== Paraplegin isoform X3 (Spg7) in Mesocricetus auratus ==

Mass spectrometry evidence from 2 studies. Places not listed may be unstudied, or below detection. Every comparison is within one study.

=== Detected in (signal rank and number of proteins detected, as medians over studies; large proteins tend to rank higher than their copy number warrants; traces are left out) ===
- BHK-21 cells	rank 1600 of 7000 (1 study)
- inferior colliculus	rank 2700 of 5000 (1 study)

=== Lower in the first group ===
- 4 °C cold exposure vs 37 °C [hamster BHK-21 fibroblast cells]: 1.4x (n=4)